Sus scrofa Large ribosomal subunit protein eL27 (RPL27) [A1XQU5]

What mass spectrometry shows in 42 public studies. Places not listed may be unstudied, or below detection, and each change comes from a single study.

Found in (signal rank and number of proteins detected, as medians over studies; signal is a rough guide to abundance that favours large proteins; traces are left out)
* pancreatic ductal organoids — #140 of 8300 (1 study)
* monocyte-derived macrophages (Sus scrofa with Suid alphaherpesvirus 1) — #34 of 200 (1 study)
* WSL cells — #170 of 3300 (2 studies, 110 to 220)
* monocyte-derived macrophages — #38 of 170 (1 study)
* monocyte-derived macrophages (Sus scrofa with African swine fever virus) — #58 of 270 (1 study)
* articular cartilage — #85 of 520 (1 study)
* pancreas — #300 of 6500 (2 studies, 77 to 530)
* muscle satellite cells — #230 of 2700 (1 study)
* proximal colon — #320 of 3500 (1 study)
* liver — #350 of 3700 (2 studies, 190 to 510)
* cecum — #360 of 3500 (1 study)
* left ventricle — #520 of 5000 (1 study)
* IPEC-J2 cells (Sus scrofa with Salmonella enterica) — #340 of 2100 (1 study)
* jejunum (Sus scrofa domesticus with Porcine epidemic diarrhea virus) — #280 of 1300 (1 study)
* kidney — #470 of 3300 (1 study)
* distal colon — #460 of 3200 (1 study)
* skeletal muscle (thigh) — #340 of 1700 (1 study)
* longissimus dorsi muscle — #590 of 5100 (1 study)
* jejunum — #300 of 1300 (1 study)
* right ventricle — #610 of 5000 (1 study)
* skeletal muscle (upper arm) — #350 of 1600 (1 study)
* mandibular alveolar bone — #180 of 400 (1 study)
* airway leukocytes — #450 of 2400 (1 study)
* left atrium — #680 of 5200 (1 study)
* stomach pylorus — #560 of 3000 (1 study)
* skeletal muscle — #480 of 2100 (3 studies, 460 to 780)
* lung — #680 of 4200 (2 studies, 370 to 1000)
* maxillary alveolar bone — #220 of 430 (1 study)
* small intestine submucosa — #390 of 1300 (1 study)
* IPEC-J2 cells — #510 of 2000 (1 study)
* right atrium — #800 of 5200 (1 study)
* peripheral blood mononuclear cells — #630 of 2800 (1 study)
* jejunum — #700 of 3500 (1 study)
* lung — #650 of 2800 (2 studies, 440 to 850)
* liver — #490 of 1500 (1 study)
* duodenum — #770 of 3500 (1 study)
* heart left ventricle — #790 of 3500 (1 study)
* breast — #630 of 2200 (1 study)
* triceps brachii muscle — #500 of 950 (1 study)
* heart — #770 of 2000 (2 studies, 750 to 780)
* stomach fundus — #830 of 2400 (1 study)
* biceps femoris muscle — #530 of 910 (1 study)
* ileum — #1000 of 3300 (1 study)
* lung upper lobe — #1100 of 2900 (1 study)
* anterior pituitary cells — #1700 of 6400 (1 study)
* granulosa cells — #1400 of 3700 (2 studies, 1300 to 1400)
* lung lower lobe — #1300 of 3200 (1 study)
* adenohypophysis — #1200 of 2600 (1 study)
* caudate nucleus — #1800 of 5100 (1 study)
* cerebral cortex — #1800 of 4600 (1 study)
* vocal fold — #1100 of 1600 (1 study)
* fermented sausage (Sus scrofa with Lactococcus lactis) — #1200 of 1900 (1 study)
* endometrium — #2300 of 5100 (1 study)

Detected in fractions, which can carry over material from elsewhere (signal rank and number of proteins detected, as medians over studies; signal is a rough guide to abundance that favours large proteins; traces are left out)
* small intestine, decellularized extracellular matrix — #75 of 730 (1 study)
* small intestine, extracellular matrix — #110 of 700 (1 study)
* stomach, decellularized extracellular matrix — #93 of 310 (1 study)
* liver, microsomes — #380 of 1800 (1 study)
* liver, microsomes — #390 of 1600 (1 study)
* gastric parietal cells, tubulovesicles — #490 of 2400 (1 study)
* gastric parietal cells, stimulation-associated vesicles — #660 of 2400 (1 study)

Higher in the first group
* liver microsomes of Göttingen minipigs | postnatal day 3 vs adult | 2× (n=4)
* liver microsomes of Göttingen minipigs | postnatal day 1 vs adult | 2.4× (n=4)
* liver microsomes of Göttingen minipigs | gestational day 108 vs adult | 2.2× (n=4)

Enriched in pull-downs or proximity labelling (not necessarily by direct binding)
* GFP-trap pull-downs from wild boar lung WSL cells stably expressing GFP or CP204L-GFP | CP204L-GFP pull-down vs GFP alone, both mock-infected | quantified only in CP204L mock (n=3)
* anti-GFP pull-downs from porcine WSL cells | pI73R-GFP pull-down vs GFP alone, non-infected cells | 2.2× (n=3)